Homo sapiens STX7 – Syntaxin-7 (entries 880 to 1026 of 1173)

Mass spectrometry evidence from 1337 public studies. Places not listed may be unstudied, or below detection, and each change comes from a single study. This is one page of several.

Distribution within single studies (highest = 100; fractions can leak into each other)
- NCI-H23 cells culture medium 100, NCI-H1975 cells culture medium 86, NCI-H1437 cells culture medium 42
- GIN31 cells 100, GIN8 cells 65, astrocytes 65, GIN28 cells 43
- GIN31 cells membranes 100, GIN8 cells membranes 57, GIN28 cells membranes 42, astrocytes membranes 38
- SK-OV-3 cells 100, KURAMOCHI cells 83, JHOC-5 cells 67, IGROV1 cells 65, down to A2780 cells 17
- BT-549 cells 100, MDA-MB-231 cells 85, MCF10A cells 46
- fractions of HEK293T cells: REEP5-positive ER membrane vesicles 100, microsomes 96, whole 47
- fractions of HEK293T cells: microsomes 100, SEC61b-positive ER membrane vesicles 40, whole 31
- fractions of MDA-MB-231 cells: small extracellular vesicles 100, large extracellular vesicles 54, blebbisomes 36, motile vesicles 24

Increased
- dBET6-resistant vs parental — human A1847 ovarian cancer cells — 1.7× (n=4)
- vemurafenib (24 h) vs untreated — human A375 melanoma cells — 1.7× (n=3)
- 3D culture vs 2D adherent culture, control shGFP cells — human A673 Ewing sarcoma cells — 1.3× (n=3)
- term vs second trimester gestation — extracellular vesicles isolated from human amniotic fluid — 1.7× (n=6)
- osteogenic induction for 14 days vs growth medium (day 0), mock control cells — human ASC/TERT1 adipose-derived mesenchymal stem cells carrying an empty vector — 1.6× (n=3)
- activated platelet-rich plasma vs platelet-poor plasma — blood plasma fractions of elderly patients after depletion of abundant proteins — 4.1× (n=32)
- BT-549 triple-negative breast cancer cells vs non-tumorigenic MCF-10A cells — human BT-549 breast cancer cells vs human MCF-10A breast epithelial cells — 2.2× (n=9)
- hESC-macrophage engraftment vs no macrophages, day 3 — engineered cardiac microtissues from human embryonic stem cell-derived cardiomyocytes and fibroblasts — 2.2× (n=7)
- hESC-macrophage engraftment vs no macrophages, day 14 — engineered cardiac microtissues from human embryonic stem cell-derived cardiomyocytes and fibroblasts — 2.2× (n=9)
- tazemetostat vs DMSO, wild-type HIV-1 infection — human CD4+ T cells infected in vitro with wild-type HIV-1 — 1.6× (n=6)
- day 43 vs day 0 of differentiation — human cerebral organoids derived from stem cells — 1.7× (n=4)
- day 70 vs day 0 of differentiation — human cerebral organoids derived from stem cells — 2.5× (n=4)
- day 120 vs day 0 of differentiation — human cerebral organoids derived from stem cells — 2.5× (n=4)
- 1% O2 vs 20% O2 for 7 days — primary human coronary artery endothelial cells cultured for 7 days — 1.9× (n=5)
- neurons vs neural progenitor cells — cortical neurons differentiated from human induced pluripotent stem cells vs neural progenitor cells differentiated from human induced pluripotent stem cells — 3.8× (n=6)
- cortical organoids (IDMA medium) vs undifferentiated iPSCs — 10-week cortical organoids differentiated from human induced pluripotent stem cells vs human induced pluripotent stem cells (UCLiOO017-A-1 line) — 4.2× (n=3)
- cortical organoids (BrainPhys medium) vs undifferentiated iPSCs — 10-week cortical organoids differentiated from human induced pluripotent stem cells vs human induced pluripotent stem cells (UCLiOO017-A-1 line) — 3.3× (n=3)
- 17-AAG vs DMSO, in wild-type cells — human cultured cell line — 1.7× (n=3)
- STM METTL3 inhibitor vs DMSO — cultured human cells — 1.5× (n=4)
- conversion into adipocyte-like cells vs non-converted fibroblasts — normal human dermal fibroblasts cultured in vitro — 1.5× (n=6)
- 14 days of differentiation (PBS) vs undifferentiated — human neural stem cells differentiated in culture for 14 days vs human neural stem cells in culture — 2.5× (n=3)
- embryoid body differentiation vs undifferentiated stem cells — embryoid bodies differentiated from human H9 embryonic stem cells vs human H9 embryonic stem cells — 1.5× (n=3)
- embryoid body differentiation vs undifferentiated stem cells — embryoid bodies differentiated from human HS980 embryonic stem cells vs human HS980 embryonic stem cells — 1.8× (n=3)
- 5 µM FRB44 vs untreated — patient-derived GNS166 glioma stem cells cultured as adherent neural stem cell cultures — 2× (n=4)
- 5 µM FRB56 vs untreated — patient-derived GNS166 glioma stem cells cultured as adherent neural stem cell cultures — 2.2× (n=4)
- gefitinib-resistant HCC827/GR vs parental HCC827 — human HCC827 lung adenocarcinoma cells — 3.4× (n=3)
- CSC-enriched spheroids in serum-free 3D culture vs adherent parental cells in serum-containing medium — human HCT116 colorectal cancer cells — 2.9× (n=3)
- MRPS27 knockout vs wild type — human HEK293 cells — 1.8× (n=4)
- TSPAN3 overexpression vs CD63 overexpression — extracellular vesicles from human HEK-293T cells — 1.7× (n=3)
- day 12 of hepatogenic differentiation vs day 0 undifferentiated — human induced pluripotent stem cells undergoing hepatogenic differentiation — 2.2× (n=4)
- day 12 of HC3X differentiation vs day 0 undifferentiated — human induced pluripotent stem cells undergoing hepatogenic differentiation — 2.2× (n=4)
- day 20 of HC3X differentiation vs day 0 undifferentiated — human induced pluripotent stem cells undergoing hepatogenic differentiation — 2× (n=4)
- serum-free substitute vs fetal bovine serum at seeding, 1 week culture — 3D spheroids of primary human hepatocytes — 1.5× (n=4)
- simvastatin (25 µM, 48 h) vs vehicle control — human HepG2 cells — 2.3× (n=3, technical repeats)
- venetoclax-azacitidine resistant subline vs parental — human HL-60 acute myeloid leukemia cells — 2.1× (n=4)
- day 7 vs day 0 of differentiation — human imBMEP-A immortalized bone marrow erythroid progenitor cells — 2.2× (n=8)
- replicative senescent vs proliferative, both ATP-supplemented — NP-40-insoluble fraction of human IMR90 lung fibroblasts — 1.6× (n=4)
- induced hepatocytes vs iPSCs, both control — induced hepatocytes differentiated from human iPSCs in culture vs human induced pluripotent stem cells — 2.7× (n=5)
- Ngn2-induced neurons (18 days) vs hiPSCs — human hiPSC-derived Ngn2-induced neurons vs human hiPSCs — 5.1× (n=2)
- day 4 vs day 0 of neuronal differentiation — H9 human embryonic stem cells differentiating into induced neurons by NGN2 induction — 1.3× (n=2)
- day 6 vs day 0 of neuronal differentiation — H9 human embryonic stem cells differentiating into induced neurons by NGN2 induction — 1.4× (n=2)
- day 8 vs day 0 of neuronal differentiation — H9 human embryonic stem cells differentiating into induced neurons by NGN2 induction — 2.2× (n=2)
- day 10 vs day 0 of neuronal differentiation — H9 human embryonic stem cells differentiating into induced neurons by NGN2 induction — 2.3× (n=2)
- day 12 vs day 0 of neuronal differentiation — H9 human embryonic stem cells differentiating into induced neurons by NGN2 induction — 2.1× (n=2)
- 9 days of differentiation vs undifferentiated iPSCs — human iPSC-derived NGN2-induced glial-free excitatory neurons (igNeurons) differentiated from iPSCs — 8× (n=3)
- day 40 neurons vs undifferentiated iPSCs — human iPSC-derived NGN2-induced glial-free excitatory neurons (igNeurons) differentiated from iPSCs — 9.1× (n=3)
- day 7 of neuronal induction vs undifferentiated iPSCs — human iPSC-derived cells carrying doxycycline-inducible NGN2, cultured feeder-free — 4.1× (n=3)
- day 14 of neuronal induction vs undifferentiated iPSCs — human iPSC-derived cells carrying doxycycline-inducible NGN2, cultured feeder-free — 5× (n=3)
- day 60 vs day 5 of maturation, cTnC D65A mutant — human iPSC-derived cardiomyocytes — 3.3× (n=3)
- day 17 of differentiation vs day 0 — human induced pluripotent stem cells differentiated into keratinocytes in culture — 2.8× (n=5)
- day 7 of neuronal differentiation vs undifferentiated iPSCs — human KOLF2.1J iPSCs differentiated into neurons in culture — 3.7× (n=5)
- day 10 of neuronal differentiation vs undifferentiated iPSCs — human KOLF2.1J iPSCs differentiated into neurons in culture — 4.4× (n=5)
- day 14 of neuronal differentiation vs undifferentiated iPSCs — human KOLF2.1J iPSCs differentiated into neurons in culture — 4.5× (n=5)
- day 21 of neuronal differentiation vs undifferentiated iPSCs — human KOLF2.1J iPSCs differentiated into neurons in culture — 5.3× (n=5)
- day 28 of neuronal differentiation vs undifferentiated iPSCs — human KOLF2.1J iPSCs differentiated into neurons in culture — 5.3× (n=5)
- day 5 vs day 0 of doxycycline-induced NGN3 differentiation — human NGN3-inducible iPSC-derived neurons (NGN3m line) differentiated in culture — 1.8× (n=3)
- day 5 vs day 3 of doxycycline-induced NGN3 differentiation — human NGN3-inducible iPSC-derived neurons (NGN3m line) differentiated in culture — 1.8× (n=3)
- day 4 of differentiation vs day 0 iPSCs — human Ff-I01 iPSCs differentiated into hepatocyte-like cells in 2D culture — 1.6× (n=2)
- day 7 of differentiation vs day 0 iPSCs — human Ff-I01 iPSCs differentiated into hepatocyte-like cells in 2D culture — 1.6× (n=3)
- day 9 of differentiation vs day 0 iPSCs — human Ff-I01 iPSCs differentiated into hepatocyte-like cells in 2D culture — 1.9× (n=3)
- day 11 of differentiation vs day 0 iPSCs — human Ff-I01 iPSCs differentiated into hepatocyte-like cells in 2D culture — 2.6× (n=3); this study has 3 more such comparisons
- apical-out suspension culture vs Matrigel culture, both in differentiation medium for 6 days — human jejunal enteroids derived from adult stem cells — 1.8× (n=4)
- PMA vs untreated, in SNORD98-inactivated cells — human K562 cells with SNORD98 gene inactivated — 1.5× (n=4)
- MYLIP knockdown vs non-targeting control — lysosomes isolated by Lyso-IP from human K562 CRISPRi cells (total lysosomal extract) — 1.5× (n=3)
- lymphocyte-rich hepatocellular carcinoma vs adjacent normal tissue — formalin-fixed paraffin-embedded liver tissue from patients with hepatocellular carcinoma — 1.6× (n=13)
- severe alcohol-related hepatitis vs healthy liver — RIPA-soluble protein fraction of human liver tissue — 3.3× (n=11)
- day 15 of differentiation vs day 0, wild type — human LUHMES cells differentiated towards neurons in culture — 5.2× (n=3)
- TGF-β1 (10 days) vs untreated — human MCF10A cells — 1.4× (n=2)
- STARD7 shRNA knockdown vs control shRNA — human MCF7 breast cancer cells — 1.8× (n=3)
- palbociclib (7 days) vs DMSO, in serum-containing medium — human MDA-MB-231 breast cancer cells — 1.7× (n=2)
- palbociclib (7 days) vs DMSO, serum-free medium for the last 24 h — human MDA-MB-231 breast cancer cells — 1.5× (n=3)
- palbociclib (7 days) vs DMSO — serum-free culture medium of human MDA-MB-231 breast cancer cells — 1.7× (n=3)
- MDA-MB-231 triple-negative breast cancer cells vs non-tumorigenic MCF-10A cells — human MDA-MB-231 breast cancer cells vs human MCF-10A breast epithelial cells — 1.8× (n=9)
- radioresistant vs parental (radiosensitive) — human MDA-MB-231 triple-negative breast cancer cells — 1.7× (n=3)
- formalin-fixed paraffin-embedded vs fresh frozen preservation — WHO grade I meningioma tumour tissue from patients — 1.7× (n=8)
- doxycycline-induced EWSR1-FLI1 knockdown vs untreated — human MHH-ES-1 Ewing sarcoma cells with doxycycline-inducible EWSR1-FLI1 shRNA — 1.6× (n=3)
- E14 (1 µM, 18 h) vs DMSO — human MM.1S multiple myeloma cells — 1.8× (n=4)
- differentiation time point 10 vs time point 1 — human iPSC-derived patterned motor neurons — 3.5× (n=2)
- acinar cell carcinoma vs normal — formalin-fixed paraffin-embedded pancreas tissue from people — 2.3× (n=9)
- pancreatoblastoma vs normal — formalin-fixed paraffin-embedded pancreas tissue from people — 2.7× (n=9)
- pancreatic ductal adenocarcinoma vs normal — formalin-fixed paraffin-embedded pancreas tissue from people — 2× (n=9)
- 5 uM brequinar (7 days) vs DMSO — human PaTu-8902 pancreatic cancer cells — 1.5× (n=3)
- ZNF217 knockout vs wild type — human RC-K8 lymphoma cell clones — 1.4× (n=4)
- blood frozen at -80 °C for 21 days vs fresh, extruded vesicles — erythrocyte membrane vesicles extruded from ghosts of human donor erythrocytes — 5.9× (n=3)
- blood frozen at -80 °C for 21 days vs fresh, ultracentrifuged vesicles — erythrocyte membrane vesicles from human donor erythrocytes, purified by ultracentrifugation on a citrate cushion — 66× (n=3)
- day 3 vs day 0 of neuronal induction, 2D culture — human ReNcell neural stem cells differentiated into neurons — 1.4× (n=2)
- day 8 vs day 0 of neuronal induction, 2D culture — human ReNcell neural stem cells differentiated into neurons — 1.7× (n=2)
- day 18 vs day 0 of neuronal induction, 2D culture — human ReNcell neural stem cells differentiated into neurons — 1.7× (n=2)
- FLCN knockout vs FLCN wild-type — human RPTEC/TERT1 renal proximal tubular epithelial cells — 1.5× (n=3)
- retinoic acid in 10% FBS for 6 days vs undifferentiated — human SH-SY5Y neuroblastoma cells — 1.6× (n=3)
- retinoic acid then retinoic acid plus TPA in 10% FBS for 6 days vs undifferentiated — human SH-SY5Y neuroblastoma cells — 1.5× (n=3)
- differentiation for 10 days vs undifferentiated, wild type — human SH-SY5Y neuroblastoma cells — 2.5× (n=3)
- 500 nM decitabine vs untreated — human SKOV3-IP1 ovarian cancer cells — 1.8× (n=3)
- FB23-2 (8 µM, 24 h) vs DMSO — patient-derived SU-DIPGXIII diffuse midline glioma cells — 1.7× (n=3)
- MZ1-resistant vs parental — human SUM159 breast cancer cells — 1.6× (n=4)
- postoperative leakage vs no leakage, day 1 after surgery — postoperative abdominal drain fluid from patients after pancreatic surgery — 1.6× (n=14)
- oxaliplatin vs untreated, both with OGT knockdown — human SW620 colorectal cancer cells — 3.9× (n=3)
- day 90 vs day 60 — intact dorsal forebrain-enriched telencephalic organoids grown from human H9 embryonic stem cells — 1.3× (n=3)
- TNF plus cycloheximide (24 h) vs before treatment — culture supernatant of human THP-1 cells — 1.6× (n=4)
- PMA-differentiated M0 macrophages vs undifferentiated THP-1 monocytes — PMA-differentiated human THP-1 macrophages vs human THP-1 cells — 1.7× (n=3)
- 2% DMSO vs N2B27 medium without DMSO — human naive pluripotent stem cells differentiated in 2D culture toward trophectoderm — 1.7×
- squamous cell carcinoma vs basal cell carcinoma — tumour interstitial fluid from human skin tumour biopsies — 1.6× (n=7)
- prostratin vs untreated — human U1 promonocytic cells latently infected with HIV-1 — 1.4× (n=3)
- temozolomide for 10 days vs untreated — human U251 glioblastoma cells under continuous temozolomide treatment — 1.5× (n=5)
- reconditioning with whole blood vs decellularized — tissue-engineered human veins — 1.7× (n=15)
- etoposide-resistant WERI-ETOR vs parental WERI-RB1 — human WERI-RB1 retinoblastoma cells — 1.9× (n=5)
- aging vs control — human WI-38 fibroblast cells — 1.8×

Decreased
- 22Rv1 prostate cancer cells vs benign RWPE-1 cells, both in MEM — human 22Rv1 prostate cancer cells vs human RWPE-1 benign prostate epithelial cells — 2.9× (n=3)
- ITM2B knockdown vs control — migrasomes purified from human 786-O renal carcinoma cells — 1.9× (n=3)
- influenza A virus infection (18 h) vs mock — human A549 cells — 2.2× (n=3)
- EBV infection (2 days) vs uninfected — primary B cells isolated from human peripheral blood and cultured — 1.7× (n=3)
- EBV infection (4 days) vs uninfected — primary B cells isolated from human peripheral blood and cultured — 2.7× (n=3)
- EBV infection (7 days) vs uninfected — primary B cells isolated from human peripheral blood and cultured — 3× (n=3)
- EBV infection (14 days) vs uninfected — primary B cells isolated from human peripheral blood and cultured — 3.5× (n=3)
- EBV infection (28 days) vs uninfected — primary B cells isolated from human peripheral blood and cultured — 2.5× (n=3)
- 48 h after BCR stimulation vs before stimulation — primary chronic lymphocytic leukemia B cells from peripheral blood of patients, cultured ex vivo — 1.5× (n=6)
- 96 h after BCR stimulation vs before stimulation — primary chronic lymphocytic leukemia B cells from peripheral blood of patients, cultured ex vivo — 1.5× (n=6)
- MG132 vs DMSO in complete medium — human HEK293T cells — 1.7× (n=4)
- MG132 vs DMSO in cysteine-free medium — human HEK293T cells — 1.6× (n=4)
- LYSET knockout vs wild type — lysosomes purified from human HEK293T cells — 2.5× (n=3)
- MARCHF6 knockout vs non-targeting control — human HEK293T cells — 1.6× (n=3)
- iPSC 201B7 vs parental dermal fibroblasts — human induced pluripotent stem cells 201B7 vs human dermal fibroblasts HDF1388 in culture — 3.2× (n=3)
- passage 0 vs day 17 of differentiation — human induced pluripotent stem cells differentiated into keratinocytes in culture — 1.9× (n=5)
- chronic BRAF-inhibitor resistant vs parental, both DMSO-treated — human K029A melanoma cells — 6.3× (n=3)
- day 34 vs day 22 of differentiation — kidney organoids differentiated from human induced pluripotent stem cells — 1.6× (n=3)
- LNCaP prostate cancer cells vs benign RWPE-1 cells, both in MEM — human LNCaP prostate cancer cells vs human RWPE-1 benign prostate epithelial cells — 3× (n=3)
- fibrotic honeycomb airways vs non-fibrotic control airways — airway cells laser-microdissected from human lung tissue sections — 1.7× (n=6)
- squamous cell carcinoma vs adenocarcinoma — primary non-small cell lung tumours from patients — 1.5× (n=24)
- 100 nM crenolanib vs DMSO control — extracellular vesicles secreted by human MOLM-14 acute myeloid leukemia cells — 1.4× (n=3)
- 10 nM crenolanib plus 50 nM HPI-1 vs DMSO control — extracellular vesicles secreted by human MOLM-14 acute myeloid leukemia cells — 1.4× (n=3)
- M1 polarization (LPS + IFN-gamma) vs M2 polarization (IL-4 + IL-13) — in vitro polarized macrophages derived from blood monocytes of healthy donors — 1.5× (n=3)
- 48 h after enzymatic dissociation vs undissociated monolayer — human induced pluripotent stem cell-derived retinal pigment epithelium monolayers — 1.6× (n=3)
- enlarged cells vs contact-inhibited cells, both in palbociclib for 6 days — human RPE1 cells arrested in G1 with palbociclib — 1.3× (n=3)
- periprosthetic joint infection vs non-infectious arthroplasty failure — sonicate fluid from arthroplasty components removed at revision surgery from people — 2× (n=24)

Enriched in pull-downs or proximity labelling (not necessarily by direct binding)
- CAR-BirA BioID vs control construct — streptavidin pull-downs from human 16HBE bronchial epithelial cells — 50× (n=4)
- mycBirA*-Rab11a vs mycBirA* alone — streptavidin pull-downs from human A2780 ovarian cancer cells expressing mycBirA* — quantified only in Rab11a (n=4)
- mycBirA*-Rab25 vs mycBirA* alone — streptavidin pull-downs from human A2780 ovarian cancer cells expressing mycBirA* — quantified only in Rab25 (n=4)
- CLN3-HA pull-down in complete medium vs control pull-down — anti-HA immunoprecipitates from human ARPE19 cells with doxycycline-inducible CLN3-HA — quantified only in CLN3 basal (n=3)
- CLN3-HA pull-down under starvation vs control pull-down — anti-HA immunoprecipitates from human ARPE19 cells with doxycycline-inducible CLN3-HA — quantified only in CLN3 starved (n=3)